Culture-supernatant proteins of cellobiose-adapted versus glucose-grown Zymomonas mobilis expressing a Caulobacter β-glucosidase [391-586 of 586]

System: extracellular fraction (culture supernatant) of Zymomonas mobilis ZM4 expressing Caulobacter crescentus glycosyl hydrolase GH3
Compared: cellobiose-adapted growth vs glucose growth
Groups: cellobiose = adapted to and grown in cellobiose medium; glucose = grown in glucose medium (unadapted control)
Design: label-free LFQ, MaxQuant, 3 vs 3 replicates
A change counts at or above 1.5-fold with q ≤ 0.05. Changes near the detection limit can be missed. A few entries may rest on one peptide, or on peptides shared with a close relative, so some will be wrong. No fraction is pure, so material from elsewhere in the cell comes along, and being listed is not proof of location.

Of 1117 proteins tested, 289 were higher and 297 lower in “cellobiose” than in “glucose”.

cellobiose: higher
ZMO1896: 1.8-fold, 3/3 agree; Diacylglycerol kinase catalytic region (ZMO1391): 1.8-fold, 3/3 agree; HAD-superfamily hydrolase, subfamily IA, variant 3 (ZMO0442): 1.8-fold, 3/3 agree; ZMO0692: 1.8-fold, 3/3 agree; 5-formyltetrahydrofolate cyclo-ligase (ZMO0215): 1.8-fold, 3/3 agree; ATPase MipZ (ZMO0335): 1.8-fold, 3/3 agree; Protein RecA (recA): 1.8-fold, 3/3 agree; Mannitol dehydrogenase domain protein (ZMO1449): 1.8-fold, 3/3 agree; Dicarboxylate transport domain-containing protein (ZMO0664): 1.8-fold, 2/2 agree; Glutaredoxin (ZMO1873): 1.8-fold, 3/3 agree.
Uncharacterized protein (ZMO1396): 1.8-fold, 3/3 agree; Endonuclease/exonuclease/phosphatase (ZMO0345): 1.8-fold, 3/3 agree; TonB family protein (ZMO1717): 1.8-fold, 3/3 agree; Two component transcriptional regulator, winged helix family (ZMO0478): 1.8-fold, 3/3 agree; Polyphosphate kinase-2-related domain-containing protein (ZMO0716): 1.8-fold, 3/3 agree; Phospholipid/cholesterol/gamma-HCH transport system permease protein (ZMO1018): 1.8-fold, 2/2 agree; ZMO1090: 1.8-fold, 3/3 agree; RNA polymerase sigma factor RpoH (rpoH): 1.8-fold, 3/3 agree; ZMO1669: 1.8-fold, 3/3 agree; Lipoyl synthase (lipA): 1.8-fold, 3/3 agree.
DNA 3'-5' helicase (ZMO1098): 1.8-fold, 3/3 agree; ZMO0890: 1.8-fold, 3/3 agree; Biopolymer transport protein ExbD/TolR (ZMO1715): 1.7-fold, 3/3 agree; N-succinylarginine dihydrolase (astB): 1.7-fold, 3/3 agree; Sulfate adenylyltransferase subunit 2 (cysD): 1.7-fold, 3/3 agree; Thymidylate synthase (thyA): 1.7-fold, 3/3 agree; Pantothenate synthetase (panC): 1.7-fold, 3/3 agree; SsrA-binding protein (smpB): 1.7-fold, 3/3 agree; DUF4230 domain-containing protein (ZMO1872): 1.7-fold, 3/3 agree; ZMO0411: 1.7-fold, 3/3 agree.
TonB-dependent receptor plug (ZMO1475): 1.7-fold, 3/3 agree; Oxidoreductase domain protein (ZMO1844): 1.7-fold, 3/3 agree; Electron transfer flavoprotein subunit beta (ZMO1480): 1.7-fold, 3/3 agree; Polysaccharide export protein (ZMO0911): 1.7-fold, 3/3 agree; Cobaltochelatase subunit CobT (ZMO1543): 1.7-fold, 3/3 agree; ZMOp32x008: 1.7-fold, 3/3 agree; ZMO1583: 1.7-fold, 3/3 agree; DEAD-box ATP-dependent RNA helicase RhpA (ZMO1214): 1.7-fold, 3/3 agree; ZMO0004: 1.7-fold, 3/3 agree; Ribonucleoside-diphosphate reductase subunit beta (ZMO0443): 1.7-fold, 3/3 agree.
Pyridoxal-5'-phosphate-dependent protein beta subunit (ZMO0821): 1.7-fold, 3/3 agree; Thymidylate kinase (ZMO1318): 1.7-fold, 3/3 agree; ZMOp33x012: 1.7-fold, 3/3 agree; diguanylate cyclase (ZMO1365): 1.7-fold, 3/3 agree; Alkyl hydroperoxide reductase C (ZMO1732): 1.7-fold, 3/3 agree; Integration host factor subunit alpha (ihfA): 1.7-fold, 3/3 agree; Peptidase M24 (ZMO0491): 1.7-fold, 3/3 agree; DNA mismatch repair protein MutS (mutS): 1.7-fold, 3/3 agree; Threonylcarbamoyl-AMP synthase (ZMO0999): 1.7-fold, 3/3 agree; Gamma-glutamyl phosphate reductase (proA): 1.7-fold, 3/3 agree.
Coproporphyrinogen-III oxidase (ZMO1364): 1.6-fold, 2/2 agree; histidine kinase (ZMO0601): 1.6-fold, 3/3 agree; N-(5'-phosphoribosyl)anthranilate isomerase (trpF): 1.6-fold, 3/3 agree; ZMOp39x005: 1.6-fold, 3/3 agree; Sulfatase (ZMO1923): 1.6-fold, 3/3 agree; Molybdopterin binding domain protein (ZMO1350): 1.6-fold, 3/3 agree; Aldo/keto reductase (ZMO1773): 1.6-fold, 3/3 agree; Thioredoxin (ZMO1097): 1.6-fold, 3/3 agree; Cysteine desulfurase (ZMO1022): 1.6-fold, 3/3 agree; ZMOp32x007: 1.6-fold, 2/2 agree.
Electron transfer flavoprotein-ubiquinone oxidoreductase (ZMO1184): 1.6-fold, 3/3 agree; Pyruvate dehydrogenase E1 component subunit beta (pdhB): 1.6-fold, 3/3 agree; UPF0303 protein ZMO1353 (ZMO1353): 1.6-fold, 3/3 agree; Glutamate--cysteine ligase (ZMO1556): 1.6-fold, 3/3 agree; ZMO0708: 1.6-fold, 3/3 agree; Pyridoxine 5'-phosphate synthase (pdxJ): 1.6-fold, 3/3 agree; Phosphoadenosine 5'-phosphosulfate reductase (cysH): 1.6-fold, 3/3 agree; Methyl-accepting chemotaxis sensory transducer (ZMO0085): 1.6-fold, 3/3 agree; Heat shock protein Hsp20 (ZMO0989): 1.6-fold, 3/3 agree; Fructokinase (frk): 1.6-fold, 3/3 agree.
Iron-sulfur cluster assembly accessory protein (ZMO0429): 1.6-fold, 3/3 agree; Ribosomal RNA small subunit methyltransferase G (rsmG): 1.6-fold, 3/3 agree; 4-diphosphocytidyl-2C-methyl-D-erythritol synthase (ZMO0353): 1.6-fold, 3/3 agree; Carboxymethylenebutenolidase (ZMO1992): 1.6-fold, 3/3 agree; Short-chain dehydrogenase/reductase SDR (ZMO0090): 1.6-fold, 3/3 agree; Probable branched-chain-amino-acid aminotransferase (ZMO0115): 1.6-fold, 3/3 agree; CRISPR-associated protein, Csy4 family (ZMO0685): 1.6-fold, 3/3 agree; Purine nucleoside phosphorylase (ZMO1723): 1.6-fold, 3/3 agree; ZMO0332: 1.6-fold, 3/3 agree; Uncharacterized protein (ZMO0627): 1.6-fold, 3/3 agree.
Mandelate racemase/muconate lactonizing protein (ZMO1264): 1.6-fold, 3/3 agree; Folate-binding protein YgfZ (ZMO1688): 1.5-fold, 3/3 agree; Ribosomal RNA small subunit methyltransferase H (rsmH): 1.5-fold, 3/3 agree; CRISPR-associated protein, Csy2 family (ZMO0683): 1.5-fold, 3/3 agree; ZMO0081: 1.5-fold, 3/3 agree; Dihydroorotase, multifunctional complex type (ZMO1689): 1.5-fold, 3/3 agree; Diaminopimelate epimerase (dapF): 1.5-fold, 3/3 agree; tRNA N6-adenosine threonylcarbamoyltransferase (tsaD): 1.5-fold, 2/2 agree; Beta-lactamase (ZMO0893): 1.5-fold, 2/2 agree; Electron transfer flavoprotein subunit alpha (ZMO1479): 1.5-fold, 3/3 agree.
CRISPR-associated protein, Csy3 family (ZMO0684): 1.5-fold, 3/3 agree; protein-tyrosine-phosphatase (ZMO0140): 1.5-fold, 3/3 agree; ComF family protein (ZMO2015): 1.5-fold, 3/3 agree; Phosphate regulon transcriptional regulatory protein PhoB (ZMO1164): 1.5-fold, 3/3 agree.

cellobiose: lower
Argininosuccinate synthase (argG): 1.9-fold, 3/3 agree; tRNA synthetase class II (G H P and S) (ZMO1686): 1.9-fold, 3/3 agree; Peptidase S74 domain-containing protein (ZMO0399): 1.9-fold, 3/3 agree; ZMO1640: 1.9-fold, 3/3 agree; Endothelin-converting enzyme 1 (ZMO0722): 1.9-fold, 3/3 agree; Threonine synthase (ZMO1891): 1.9-fold, 3/3 agree; Lytic transglycosylase catalytic (ZMO0719): 1.9-fold, 3/3 agree; FAD dependent oxidoreductase (ZMO1441): 1.8-fold, 3/3 agree; Hopanoid biosynthesis associated radical SAM protein HpnH (ZMO0874): 1.8-fold, 3/3 agree; Flagellar protein FlgJ N-terminal domain-containing protein (ZMO0606): 1.8-fold, 3/3 agree; Stringent starvation protein B (ZMO1504): 1.8-fold, 3/3 agree; Proline--tRNA ligase (proS): 1.8-fold, 3/3 agree; C-type lysozyme inhibitor domain-containing protein (ZMO0315): 1.8-fold, 3/3 agree; Transglycosylase domain protein (ZMO1470): 1.8-fold, 3/3 agree; Mitochondrial processing peptidase-like protein (ZMO1890): 1.8-fold, 3/3 agree; Branched-chain-amino-acid aminotransferase (ZMO0913): 1.8-fold, 3/3 agree; DUF3617 family protein (ZMO0747): 1.8-fold, 2/2 agree.
ZMOp32x024: 1.8-fold, 3/3 agree; Probable transcriptional regulatory protein ZMO0153 (ZMO0153): 1.8-fold, 3/3 agree; Glutamate--tRNA ligase 2 (gltX2): 1.8-fold, 3/3 agree; Isocitrate dehydrogenase [NADP] (ZMO0544): 1.8-fold, 3/3 agree; 8-amino-7-oxononanoate synthase (ZMO1270): 1.8-fold, 3/3 agree; Glutathione peroxidase (ZMO1740): 1.8-fold, 3/3 agree; Glutamyl-tRNA(Gln) amidotransferase subunit A (gatA): 1.8-fold, 3/3 agree; Large ribosomal subunit protein uL23 (rplW): 1.8-fold, 3/3 agree; YlxR domain-containing protein (ZMO0555): 1.8-fold, 2/2 agree; ZMO0724: 1.8-fold, 3/3 agree; Iron-sulfur cluster carrier protein (ZMO0236): 1.8-fold, 3/3 agree; Extensin family protein (ZMO1680): 1.8-fold, 3/3 agree; 3-oxoacyl-[acyl-carrier-protein] synthase 2 (ZMO1278): 1.8-fold, 3/3 agree; Ribosome maturation factor RimP (rimP): 1.8-fold, 3/3 agree; Biotin carboxylase (ZMO0735): 1.8-fold, 3/3 agree; 5-aminolevulinate synthase (ZMO1198): 1.8-fold, 3/3 agree; Glutathione hydrolase proenzyme (ZMO1388): 1.8-fold, 3/3 agree.
Salt-induced outer membrane protein (ZMO1563): 1.8-fold, 3/3 agree; Capsular polysaccharide biosynthesis protein (ZMO1299): 1.8-fold, 3/3 agree; Aspartyl/glutamyl-tRNA(Asn/Gln) amidotransferase subunit B (gatB): 1.8-fold, 3/3 agree; 3-phosphoshikimate 1-carboxyvinyltransferase (aroA): 1.8-fold, 3/3 agree; Flagellar protein FliL (ZMO0642): 1.8-fold, 2/2 agree; 1-(5-phosphoribosyl)-5-[(5-phosphoribosylamino)methylideneamino] imidazole-4-carboxamide isomerase (hisA): 1.7-fold, 3/3 agree; Large ribosomal subunit protein bL19 (rplS): 1.7-fold, 3/3 agree; Aconitate hydratase A (ZMO0543): 1.7-fold, 3/3 agree; Outer membrane chaperone Skp (OmpH) (ZMO1147): 1.7-fold, 3/3 agree; TIR protein (ZMO1589): 1.7-fold, 3/3 agree; PAS domain-containing protein (ZMO0896): 1.7-fold, 3/3 agree; OmpA/MotB domain protein (ZMO0602): 1.7-fold, 3/3 agree; Small ribosomal subunit protein uS5 (rpsE): 1.7-fold, 3/3 agree; TonB-dependent receptor (ZMO0979): 1.7-fold, 3/3 agree; Phosphodiesterase I (ZMO1604): 1.7-fold, 3/3 agree; Probable periplasmic serine endoprotease DegP-like (ZMO0234): 1.7-fold, 3/3 agree; ZMO1348: 1.7-fold, 3/3 agree.
Large ribosomal subunit protein uL18 (rplR): 1.7-fold, 3/3 agree; Small ribosomal subunit protein uS7 (rpsG): 1.7-fold, 3/3 agree; ZMOp36x028: 1.7-fold, 3/3 agree; Import inner membrane translocase subunit Tim44 (ZMO1636): 1.7-fold, 3/3 agree; serine-type D-Ala-D-Ala carboxypeptidase (ZMO1089): 1.7-fold, 3/3 agree; Glutamate synthase, small subunit (ZMO1116): 1.7-fold, 3/3 agree; Large ribosomal subunit protein uL4 (rplD): 1.7-fold, 3/3 agree; Large ribosomal subunit protein bL33 (rpmG): 1.7-fold, 3/3 agree; Tryptophan synthase alpha chain (trpA): 1.6-fold, 3/3 agree; Uncharacterized protein (ZMO1880): 1.6-fold, 3/3 agree; Transcriptional regulator, CarD family (ZMO0221): 1.6-fold, 3/3 agree; Putative pre-16S rRNA nuclease (ZMO0785): 1.6-fold, 3/3 agree; Homoserine dehydrogenase (ZMO0483): 1.6-fold, 3/3 agree; UTP--glucose-1-phosphate uridylyltransferase (ZMO1767): 1.6-fold, 3/3 agree; Adenosylhomocysteinase (ahcY): 1.6-fold, 3/3 agree; DUF2141 domain-containing protein (ZMO0148): 1.6-fold, 3/3 agree; FeS assembly ATPase SufC (ZMO0425): 1.6-fold, 3/3 agree.
Parvulin-like PPIase (ZMO1312): 1.6-fold, 3/3 agree; ZMO1092: 1.6-fold, 3/3 agree; Hsp33 protein (ZMO0410): 1.6-fold, 3/3 agree; Small ribosomal subunit protein uS3 (rpsC): 1.6-fold, 3/3 agree; ZMO0041: 1.6-fold, 3/3 agree; ZMO1812: 1.6-fold, 3/3 agree; ZMO0409: 1.6-fold, 3/3 agree; Hydroxymethylbilane synthase (ZMO1903): 1.6-fold, 2/2 agree; Tetratricopeptide repeat protein (ZMO1109): 1.6-fold, 3/3 agree; ZMO1996: 1.6-fold, 3/3 agree; Histone family protein DNA-binding protein (ZMO0244): 1.6-fold, 3/3 agree; Sel1 domain protein repeat-containing protein (ZMO0137): 1.6-fold, 3/3 agree; Succinyl-diaminopimelate desuccinylase (dapE): 1.6-fold, 3/3 agree; Elongation factor Ts (tsf): 1.6-fold, 3/3 agree; N-carbamoylputrescine amidase (ZMO1370): 1.6-fold, 3/3 agree; 30S ribosomal protein S1 (ZMO1798): 1.6-fold, 3/3 agree; Glutamate--tRNA ligase 1 (gltX1): 1.6-fold, 3/3 agree.
Ribosome-recycling factor (frr): 1.6-fold, 3/3 agree; Elongation factor Tu (tuf): 1.5-fold, 3/3 agree; Iron-containing alcohol dehydrogenase (ZMO1771): 1.5-fold, 3/3 agree; Dipeptide epimerase (ZMO1228): 1.5-fold, 3/3 agree; Peptidase U62 modulator of DNA gyrase (ZMO1135): 1.5-fold, 3/3 agree; Methyltransferase (ZMO0575): 1.5-fold, 3/3 agree; Carbamoyl phosphate synthase small chain (carA): 1.5-fold, 3/3 agree; Inositol-1-monophosphatase (ZMO0329): 1.5-fold, 3/3 agree; Argininosuccinate lyase (argH): 1.5-fold, 3/3 agree; Histidinol-phosphate aminotransferase (hisC): 1.5-fold, 3/3 agree; Chaperonin GroEL (groEL): 1.5-fold, 3/3 agree; ZMO1407: 1.5-fold, 3/3 agree; Uncharacterized protein (ZMO0243): 1.5-fold, 3/3 agree; Fmu (Sun) domain protein (ZMO1320): 1.5-fold, 3/3 agree; Fumarate hydratase class I (ZMO1307): 1.5-fold, 3/3 agree; Peptide deformylase (def): 1.5-fold, 3/3 agree; Chemotaxis protein CheA (ZMO0083): 1.5-fold, 3/3 agree.